Title: At3g12170, Chaperone DnaJ-domain superfamily protein in Arabidopsis thaliana [AT3G12170]

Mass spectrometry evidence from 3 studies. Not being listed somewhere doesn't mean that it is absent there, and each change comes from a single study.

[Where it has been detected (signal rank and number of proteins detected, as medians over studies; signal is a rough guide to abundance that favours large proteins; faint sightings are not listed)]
- whole plant | #5700 of 10000 (1 study)

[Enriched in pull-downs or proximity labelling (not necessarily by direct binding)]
- histone H2B-TurboID pull-down vs nuclear TurboID-YFP control [biotin-labelled streptavidin pull-downs from transgenic Arabidopsis thaliana seedlings expressing nuclear TurboID-YFP]: 5× (n=3)
- RSB-TurboID pull-down vs YFP-TurboID control [streptavidin pull-downs from biotin-treated Arabidopsis thaliana seedlings expressing TurboID fusions]: 2.3× (n=3)